## Phosphoproteome of rat L6 myotubes under heat stress

Differentiated rat L6 myotubes were subjected to heat stress, mimicking the rise in muscle temperature during exercise, and compared with myotubes kept at normal culture temperature. Phosphopeptides were enriched from whole-cell lysates and quantified by label-free mass spectrometry.

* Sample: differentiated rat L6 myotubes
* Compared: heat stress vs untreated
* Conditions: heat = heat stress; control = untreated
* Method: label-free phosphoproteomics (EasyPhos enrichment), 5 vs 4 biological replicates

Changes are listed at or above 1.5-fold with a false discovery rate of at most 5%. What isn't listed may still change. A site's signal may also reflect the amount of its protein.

Of 9088 phosphorylation sites tested, 4 were higher and 6 lower in “heat” than in “control”.

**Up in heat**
* Pgm1 S117, Phosphoglucomutase-1 [P38652]  4.5×
* Pgm3 S64, Phosphoacetylglucosamine mutase [B2RYN0]  3.7×
* Stag1 S926, Cohesin subunit SA [D4A3Q2]  3.2×
* Ehbp1l1 S1372, EH domain binding protein 1-like 1 [A0A0G2K6R8]  2.8×

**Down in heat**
* Vcpip1 S993, Deubiquitinating protein VCPIP1 [Q8CF97]  81×
* Rsf1 S1230 and/or S1232 and/or S1235, Remodeling and spacing factor 1 [D3ZGQ8]  7.3×
* Med1 S1467, Mediator of RNA polymerase II transcription subunit 1 [D3ZRN2]  6.9×
* Eps15l1 T239, Epidermal growth factor receptor substrate 15-like 1 [D3ZJR1]  5.5×
* Rictor S1126, RPTOR independent companion of MTOR, complex 2 [F1M4J0]  4.4×
* Ppp2r5a S41, Serine/threonine-protein phosphatase 2A 56 kDa regulatory subunit [D3ZDI7]  3×

A handful of sites changed significantly. The two largest increases are on phosphoglucomutase-1 S117 and phosphoacetylglucosamine mutase S64, which lie in the active sites of these sugar-phosphate mutases. The strongest decrease was on the deubiquitinase VCPIP1 at S993.